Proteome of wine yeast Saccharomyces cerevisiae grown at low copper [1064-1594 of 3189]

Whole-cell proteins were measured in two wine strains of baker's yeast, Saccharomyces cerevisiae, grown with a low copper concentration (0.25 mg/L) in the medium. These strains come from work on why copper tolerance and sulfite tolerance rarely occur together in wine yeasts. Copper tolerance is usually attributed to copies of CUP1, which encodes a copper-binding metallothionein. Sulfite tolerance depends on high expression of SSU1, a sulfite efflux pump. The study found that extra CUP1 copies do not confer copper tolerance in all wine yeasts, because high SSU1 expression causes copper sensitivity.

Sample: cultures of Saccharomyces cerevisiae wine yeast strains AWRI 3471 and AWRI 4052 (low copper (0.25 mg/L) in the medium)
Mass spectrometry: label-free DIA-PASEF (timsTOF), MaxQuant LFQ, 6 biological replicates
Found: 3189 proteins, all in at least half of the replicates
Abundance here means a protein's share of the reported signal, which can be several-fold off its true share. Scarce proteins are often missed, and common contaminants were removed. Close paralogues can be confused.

symbol,amount (ppm),seen in
RTC3,110,6/6
PRE1,110,6/6
SEC61,110,6/6
HEM12,110,6/6
RPN12,110,6/6
RRS1,110,6/6
KRI1,110,6/6
CCR4,110,6/6
RLI1,110,6/6
LOC1,110,6/6
YOP1,110,6/6
RRB1,110,6/6
TNA1,110,6/6
TIF4632,110,6/6
COX2,110,6/6
CCT5,110,6/6
COX5B,110,6/6
ZRC1,110,6/6
RCN2,110,6/6
HOM3,110,6/6
NFS1,110,6/6
YNL108C,110,6/6
CBR1,110,6/6
RNQ1,110,6/6
SFH1,100,6/6
ATP15,100,6/6
TMA46,100,6/6
BUD20,100,6/6
SAM4,100,6/6
TIM44,100,6/6
ENT2,100,6/6
UBP3,100,6/6
YRO2,100,6/6
ARC18,100,6/6
ALD4,100,6/6
NUP57,100,6/6
CAT5,100,6/6
ARF2,100,6/6
SGM1,100,6/6
EMP24,100,6/6
SUP35,100,6/6
PCF11,100,6/6
ESS1,100,6/6
CDC3,100,6/6
RPN6,100,6/6
DBP9,100,6/6
RPA190,100,6/6
GRX2,100,6/6
GCN20,100,6/6
PIR1,100,6/6
YKT6,100,6/6
SED1,100,4/6
RPN7,100,6/6
CCP1,99,6/6
CUE4,99,6/6
ERG5,99,6/6
KIN2,99,6/6
SPE3,99,6/6
MTC1,99,6/6
SHM1,98,6/6
INP52,98,6/6
COX20,98,6/6
VPS60,98,6/6
NUP49,98,6/6
THP2,97,6/6
YCK1,97,6/6
CUE1,97,6/6
GRX7,97,6/6
SNU71,97,6/6
RSM24,97,6/6
TOM71,97,6/6
DPB4,97,6/6
GLT1,96,6/6
FMP52,96,6/6
NPL4,96,6/6
RSC4,96,6/6
KTR1,96,6/6
AFG2,96,6/6
PTC5,96,6/6
ERG28,95,6/6
COQ3,95,6/6
PET10,95,6/6
TPS3,95,6/6
ATP12,95,6/6
SPT5,95,6/6
INM1,94,6/6
SEC24,94,6/6
FCY1,94,6/6
YOR289W,94,6/6
PIN4,94,6/6
COQ6,94,6/6
URA10,94,6/6
GCN3,94,3/6
GPG1,94,6/6
PUP3,93,6/6
PKH2,93,6/6
ARC35,93,6/6
RVB1,93,6/6
HEK2,93,6/6
STH1,93,6/6
SRP40,92,6/6
SIT4,92,6/6
EAP1,92,6/6
ABF1,92,6/6
MRPS35,92,6/6
SSD1,92,6/6
IMG1,91,6/6
MAP2,91,6/6
TMC1,91,6/6
MNN4,91,6/6
RSM27,90,6/6
RFA2,90,6/6
YPR172W,90,6/6
SKN1,90,6/6
CIT2,89,6/6
EMC10,89,6/6
YCL042W,89,6/6
GIM5,89,6/6
CYC7,89,6/6
SPT4,89,6/6
SOL1,89,6/6
COQ9,89,6/6
EMP47,89,6/6
ADI1,89,6/6
REB1,89,6/6
BEM1,89,6/6
CHD1,89,6/6
DOG2,89,6/6
TRX1,89,6/6
BNA3,88,6/6
PSY2,88,6/6
GLN4,88,6/6
HSH155,88,6/6
URE2,88,6/6
SUB1,88,6/6
ENT5,88,6/6
IRC24,88,6/6
HSE1,88,6/6
GLO2,88,6/6
YJL213W,88,6/6
PAN5,88,6/6
GRH1,87,6/6
ARP9,87,6/6
TPO3,87,6/6
CUE5,87,6/6
SGN1,87,6/6
KRE33,87,6/6
RNA14,87,6/6
DCW1,87,6/6
RSC2,87,6/6
HLJ1,87,6/6
YIP3,86,6/6
REI1,86,6/6
MNN2,86,6/6
YJL068C,86,6/6
ERV1,86,6/6
ERV46,86,6/6
GGC1,86,6/6
URA5,86,6/6
PPN1,86,6/6
RTN2,86,6/6
LSM7,85,6/6
MRPL19,85,6/6
TDA3,85,6/6
FOL2,85,6/6
BCH1,85,6/6
OST1,85,6/6
CRZ1,85,6/6
TSA2,84,6/6
SVL3,84,6/6
CDC24,84,6/6
GID8,84,6/6
OSM1,84,6/6
YKR018C,84,6/6
CDC53,84,6/6
ERV2,84,6/6
TAF10,84,6/6
BZZ1,84,6/6
YBT1,83,6/6
MYO2,83,6/6
SCJ1,83,6/6
PRS5,83,6/6
RPT4,83,6/6
MDM35,83,6/6
RPC53,83,6/6
WHI3,83,6/6
RHO3,83,6/6
NIF3,83,6/6
EBP2,83,6/6
HEM2,83,6/6
HGH1,82,6/6
MAS1,82,6/6
SPT16,82,6/6
TGL3,82,6/6
TMA22,82,6/6
PHO23,81,6/6
ICP55,81,6/6
PUT2,81,6/6
SWP1,81,6/6
DEP1,81,5/6
SNF1,81,6/6
DIG1,81,6/6
SET1,80,6/6
MKT1,80,6/6
ENT3,80,6/6
PRD1,80,6/6
TRP2,80,6/6
NFU1,80,6/6
RFA1,80,6/6
YMR31,79,6/6
HMG1,79,6/6
MET1,79,6/6
SOK1,79,5/6
PAL1,79,6/6
TRM7,79,6/6
NTE1,79,6/6
ESF1,78,6/6
ATP19,78,6/6
TLG2,78,6/6
GLC8,78,5/6
DDI1,78,6/6
THI80,78,5/6
YCK2,78,6/6
ERG8,78,6/6
STE23,78,6/6
AIM21,78,6/6
CEG1,78,6/6
IKI3,77,6/6
MPP10,77,6/6
TIM50,77,6/6
SFM1,77,6/6
MIS1,77,6/6
FSF1,77,6/6
PTC3,77,6/6
LAP2,77,6/6
PSR2,76,6/6
TAF6,76,6/6
TSR1,76,5/6
SEC7,76,6/6
CKA2,76,6/6
URA8,76,6/6
DLD2,76,6/6
SHE3,76,6/6
ALO1,76,6/6
FKS1,76,6/6
SKI8,75,6/6
ERG2,75,6/6
NOP13,75,6/6
TFG2,75,6/6
DCP1,75,6/6
MRPL1,75,6/6
POM152,74,6/6
HEF3,74,6/6
MRPL51,74,6/6
CAB4,74,6/6
BUR6,74,6/6
ETR1,74,6/6
KRE6,74,6/6
YLR177W,74,6/6
RVB2,73,6/6
GPA1,73,6/6
DNM1,73,6/6
CDC73,73,6/6
SRP72,73,6/6
SCW10,73,6/6
SPN1,73,6/6
GTT1,73,6/6
RBG2,72,6/6
RPA135,72,6/6
ADE8,72,6/6
OSH3,72,6/6
SEC28,72,6/6
DCS2,72,6/6
NTH1,72,6/6
TFA2,72,6/6
LIP5,72,6/6
YKL033W-A,72,6/6
TCB1,72,6/6
HSP42,72,6/6
RPA49,72,6/6
OXP1,71,6/6
OAC1,71,6/6
MRPL15,71,6/6
PUP1,71,6/6
MAS2,71,6/6
PAM16,71,6/6
TAF12,71,6/6
NDI1,71,6/6
SDO1,70,6/6
DOA1,70,6/6
XRN1,70,6/6
YDR381C-A,70,6/6
SDS3,70,6/6
TOA2,70,6/6
CDC20,70,6/6
ECM14,70,6/6
COG4,70,6/6
SFB3,70,6/6
ALE1,69,6/6
SWH1,69,6/6
TAF14,69,6/6
SYH1,69,6/6
RLP7,69,6/6
RHO5,69,6/6
NUT2,69,6/6
NPR1,69,6/6
RLP24,69,6/6
DID2,69,6/6
UTP9,69,6/6
ATG27,69,6/6
SER2,69,6/6
COX5A,68,6/6
ACB1,68,6/6
CDC12,68,6/6
VMA22,68,6/6
NOC2,68,6/6
NAM7,68,6/6
PPX1,68,6/6
SSU72,68,6/6
PRP8,68,6/6
SPE2,68,5/6
FRA1,68,6/6
FET5,68,6/6
YRB2,68,6/6
NOP6,67,6/6
SIM1,67,6/6
LSM1,67,6/6
PSP2,67,6/6
SRL2,67,6/6
NIT3,67,6/6
YJR015W,67,6/6
BOS1,67,6/6
YGR250C,67,6/6
COX13,67,6/6
UBP1,67,6/6
TOA1,67,6/6
CTR86,66,4/6
NCB2,66,6/6
MRPS16,66,6/6
ECM10,66,5/6
ELF1,66,5/6
SPC19,66,6/6
MYO3,66,6/6
YJU3,66,6/6
NMD5,66,6/6
DAP1,66,6/6
PTI1,66,6/6
CRM1,65,6/6
MRPL40,65,6/6
TSR4,65,6/6
SRP21,65,6/6
CDC55,65,6/6
FES1,65,6/6
QNS1,65,6/6
TMA7,65,4/6
VPH2,65,6/6
FMP46,65,6/6
RPB3,65,6/6
STE18,65,5/6
YGL082W,65,6/6
TFB1,65,6/6
THI7/THI72,65,6/6
DEF1,65,6/6
PMU1,64,5/6
AIM7,64,6/6
RRP17,64,6/6
CMK2,64,6/6
YBR056W,64,6/6
GRS2,64,6/6
EMC1,64,6/6
CHO2,64,6/6
UTP18,64,6/6
PCL6,64,6/6
NIP7,64,6/6
ISN1,63,6/6
ARP7,63,6/6
SYN8,63,6/6
UBX5,63,6/6
SMD3,63,6/6
PLP2,63,6/6
RNY1,63,6/6
NAB6,63,6/6
YCR087C-A,63,6/6
NUP100,63,6/6
YPS1,63,6/6
FMO1,63,6/6
BRO1,63,6/6
MNT3,63,6/6
NBP2,62,6/6
LCB1,62,6/6
AIP1,62,6/6
SCP1,62,6/6
CHS5,62,6/6
PAT1,62,6/6
MSC6,62,6/6
SFP1,61,6/6
SMC1,61,6/6
YAP1,61,6/6
ASF1,61,6/6
PRE4,61,6/6
CDC42,61,6/6
SOL2,61,6/6
ZRT3,61,6/6
UBX4,61,6/6
RCK2,61,6/6
GPI16,61,6/6
YDR476C,61,6/6
NMD3,61,6/6
LSB5,61,6/6
YFR006W,61,6/6
MSS51,61,6/6
ERP2,60,6/6
STB3,60,6/6
GLC3,60,6/6
YLR361C-A,60,6/6
OST3,60,6/6
VAN1,60,6/6
KAP95,60,6/6
SDA1,60,6/6
LRP1,59,6/6
MRPS17,59,6/6
APT1,59,6/6
YHR127W,59,6/6
RTG2,59,6/6
WHI2,59,6/6
PRP19,59,6/6
CBP6,59,6/6
CYC8,59,6/6
CTP1,59,6/6
NCR1,59,6/6
YND1,59,6/6
SHS1,59,6/6
OSH2,59,6/6
ERB1,58,6/6
ENP1,58,6/6
RPS30B/RPS30A,58,6/6
PEX22,58,6/6
RUD3,58,6/6
HEM3,58,6/6
CYM1,58,6/6
CMS1,58,6/6
PET123,58,6/6
MRP20,58,6/6
REP2,58,6/6
MPE1,58,6/6
SUA7,58,6/6
RFC2,58,6/6
SEC18,57,6/6
RPB2,57,6/6
TPO4,57,6/6
ERJ5,57,6/6
UBC7,57,6/6
IVY1,57,6/6
EXG2,57,6/6
MRPL4,57,6/6
HFD1,57,6/6
MAK21,57,6/6
YLR287C,57,6/6
YIL002W-A,57,6/6
SRP68,57,6/6
IES3,57,6/6
OM45,57,6/6
RNR3,57,6/6
PIS1,56,6/6
BEM3,56,6/6
MED11,56,6/6
SNT1,56,6/6
NMD2,56,6/6
PRO1,56,6/6
PYC1,56,6/6
SRB7,56,6/6
MFT1,56,6/6
MUM2,56,6/6
ERG27,56,6/6
PGC1,56,6/6
RAT1,56,6/6
UME1,56,6/6
MRPS28,56,6/6
YLR001C,55,5/6
RRP15,55,6/6
HUA1,55,6/6
CDC21,55,6/6
SHE2,55,6/6
"ARG5,6",55,6/6
RPC11,55,6/6
LEM3,55,6/6
MRP7,55,6/6
PEP5,55,6/6
TED1,55,6/6
SAS10,55,6/6
TIM12,55,6/6
ADA2,55,6/6
PHO91,55,6/6
FIS1,54,6/6
DOS2,54,6/6
BCP1,54,6/6
HBS1,54,6/6
SWI6,54,6/6
YMR196W,54,6/6
LCB5,54,6/6
MRP1,54,6/6
LCL2,54,6/6
PRE3,54,6/6
TAF9,54,6/6
STT3,54,6/6
YGR035C,54,6/6
MRP4,54,6/6
IAH1,54,6/6
AIM41,53,6/6
YBR137W,53,6/6
CKB2,53,6/6
ACH1,53,6/6
REG1,53,6/6
IRC20,53,6/6
RSM10,53,6/6
RRP7,53,6/6
PPM1,53,5/6
MRPL28,53,5/6
COG7,53,6/6
CDC1,53,6/6
ADP1,53,6/6
LIP2,52,6/6
RPB11,52,6/6
SRP54,52,6/6
VPS27,52,6/6
CNS1,52,6/6
APL4,52,6/6
BNA4,52,6/6
NUF2,52,6/6
BEM2,52,6/6
UBC6,52,6/6